**TNF receptor complex from TRAF2-knockout versus control human melanoma cells treated with birinapant**

Human melanoma cells with CRISPR knockout of TRAF2, or with a control guide, were treated with birinapant. Birinapant is a SMAC mimetic that triggers degradation of the cIAP1/2 ubiquitin ligases. The cells were then stimulated with biotinylated TNF, and TNFR1 complexes were captured on streptavidin beads. TRAF2 loss combined with cIAP depletion sensitizes melanoma cells to TNF- and T cell-mediated killing.

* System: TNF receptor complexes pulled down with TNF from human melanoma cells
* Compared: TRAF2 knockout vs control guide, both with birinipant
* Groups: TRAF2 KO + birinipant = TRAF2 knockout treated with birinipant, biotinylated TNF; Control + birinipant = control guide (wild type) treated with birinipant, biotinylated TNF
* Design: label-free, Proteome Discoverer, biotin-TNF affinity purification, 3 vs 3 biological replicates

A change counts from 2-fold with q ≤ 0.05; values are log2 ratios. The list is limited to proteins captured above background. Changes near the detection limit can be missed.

Of 2843 proteins compared, none was higher and 1 lower in “TRAF2 KO + birinipant” than in “Control + birinipant”.

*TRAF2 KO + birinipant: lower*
{"gene": "TRAF2", "name": "TNF receptor-associated factor 2", "log2 ratio": -4.2}

TRAF2 itself is lower, which confirms loss of the knocked-out adaptor from the receptor complex. The knockout cells are polyclonal CRISPR pools, so a residual TRAF2 signal is expected.